## Trpc4ap Short transient receptor potential channel 4-associated protein, Mus musculus

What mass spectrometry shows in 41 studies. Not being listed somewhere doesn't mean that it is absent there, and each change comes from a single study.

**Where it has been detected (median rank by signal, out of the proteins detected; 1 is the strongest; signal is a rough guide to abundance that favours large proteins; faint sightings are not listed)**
* peritoneal mast cells [rank 230 of 4700 (1 study)]
* dentate gyrus [rank 1100 of 4700 (1 study)]
* MIN6 cells [rank 1600 of 8300 (1 study)]
* Hoxb8 progenitor cells [rank 1300 of 4800 (1 study)]
* peritoneal exudate cells [rank 2200 of 4700 (1 study)]
* testis [rank 3600 of 9600 (2 studies, 1300 to 5900)]
* immortalized macrophages [rank 2900 of 4900 (1 study)]
* bone marrow-derived macrophages [rank 3300 of 6100 (1 study)]
* Hepa 1-6 cells [rank 3800 of 7800 (1 study)]
* MII oocytes [rank 3200 of 5200 (2 studies, 3100 to 3300)]
* embryonic fibroblasts [rank 3900 of 7800 (2 studies, 3500 to 4400)]
* late 1-cell embryo [rank 3300 of 5200 (2 studies, 3000 to 3600)]
* C2C12 cells [rank 4100 of 7200 (1 study)]
* spleen [rank 4400 of 8200 (2 studies, 3700 to 5100)]
* hippocampal neurons [rank 4200 of 7300 (2 studies, 3900 to 4500)]
* embryo head [rank 4700 of 7400 (1 study)]
* primary neurons [rank 5300 of 9200 (1 study)]
* CD8+ T cells [rank 4600 of 6800 (1 study)]
* ML-1 cells [rank 4800 of 7000 (1 study)]
* spinal cord stem cell cultures [rank 5100 of 7700 (1 study)]
* liver [rank 5100 of 7800 (4 studies, 3400 to 5800)]
* lung fibroblasts [rank 4900 of 7100 (1 study)]
* BV-2 cells [rank 5400 of 8100 (1 study)]
* IMG microglial cells [rank 5500 of 8100 (1 study)]
* hippocampus [rank 5700 of 8400 (1 study)]
* brain [rank 6400 of 9400 (3 studies, 3300 to 6700)]

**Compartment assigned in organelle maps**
* cytoplasm [liver]

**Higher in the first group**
* LPS and IL-4 (24 h) vs naive, in CD19+ B cells sorted from lymph nodes of adult C57BL/6 mice: 2.3x (n=3)
* TLR9 ligand added vs none, in wild-type B cells stimulated with anti-IgM and anti-CD40, in splenic CD23+ B cells from mice, purified and stimulated in vitro: 1.4x (n=4)
* anti-CD40 + IL-4 (40 h) vs naive, in B cells purified from lymph nodes of adult C57BL/6 mice: 2.7x (n=3)
* anti-IgM + anti-CD40 (40 h) vs naive, in B cells purified from lymph nodes of adult C57BL/6 mice: 2.5x (n=3)
* anti-IgM + anti-CD40 + IL-4 (40 h) vs naive, in B cells purified from lymph nodes of adult C57BL/6 mice: 3.1x (n=3)
* anti-IgM + IL-4 (40 h) vs naive, in B cells purified from lymph nodes of adult C57BL/6 mice: 3.3x (n=3)
* CD3/CD28 stimulation for 48 h vs not stimulated, Foxk1 knockout, in CD8+ T cells from wild-type mice: 2x (n=4)
* LPS (6 h) vs untreated, in MARCKS knockout cells, in immortalized mouse macrophages with CRISPR MARCKS knockout: 2.3x (n=3)
* LPS (24 h) vs untreated, in MARCKS knockout cells, in immortalized mouse macrophages with CRISPR MARCKS knockout: 1.8x (n=3)
* Psmb7 knockout vs ROSA control knockout, untreated, in RAW264.7-Dox-Cas9 mouse macrophage cells with Cas9 induced by doxycycline: 1.5x (n=3)
* zygotene vs leptotene spermatocytes, in sorted male germ cells from mouse testis: 1.6x (n=3)
* early pachytene vs zygotene spermatocytes, in sorted male germ cells from mouse testis: 1.5x (n=3)
* early diplotene vs late pachytene spermatocytes, in sorted male germ cells from mouse testis: 1.7x (n=3)

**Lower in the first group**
* rapamycin vs no rapamycin, both with anti-IgM + anti-CD40 + IL-4, in primary B cells from mouse lymph nodes, activated in culture: 3.9x (n=3)
* 200 nM halofuginone (5 h) vs untreated, in eIF2α S/S cells, in mouse embryonic fibroblasts with wild-type eIF2α (S/S): 1.5x (n=2)
* 200 nM halofuginone (5 h) vs untreated, in eIF2α A/A cells, in mouse embryonic fibroblasts with non-phosphorylatable eIF2α (S51A, A/A): 1.7x (n=2)
* 6-AN/Cys@ZIF-8 (24 h) vs untreated, in mouse Hepa1-6 hepatoma cells: 1.6x (n=4)
* Pam3CSK4 priming then transfected lipid IVa vs untreated, in immortalized bone-marrow-derived macrophages from mice: quantified only in Untreated (n=3)
* 4F mini-oocytes (day 21) vs in vivo fully grown oocytes, in oocyte-like cells (mini-oocytes) induced in culture from mouse embryonic stem cells vs fully grown oocytes collected from ovaries of mice: 2.4x (n=3)
* 8F mini-oocytes (day 21) vs in vivo fully grown oocytes, in oocyte-like cells (mini-oocytes) induced in culture from mouse embryonic stem cells vs fully grown oocytes collected from ovaries of mice: 2.6x (n=3)